Oas1g (2'-5' oligoadenylate synthase) in Mus musculus [Q8K469]

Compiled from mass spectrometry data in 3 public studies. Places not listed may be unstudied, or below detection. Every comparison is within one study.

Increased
- LPS (10 ng/ml, 24 h) vs untreated, in bone marrow-derived macrophages differentiated in vitro with M-CSF from C57BL/6J mice: 1.8× (n=4)
- LPS vs untreated, in ROSA control knockout cells, in RAW264.7-Dox-Cas9 mouse macrophage cells with Cas9 induced by doxycycline: 2.8× (n=3)

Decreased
- TLR9 ligand added vs none, in wild-type B cells stimulated with anti-IgM and anti-CD40, in splenic CD23+ B cells from mice, purified and stimulated in vitro: 1.5× (n=4)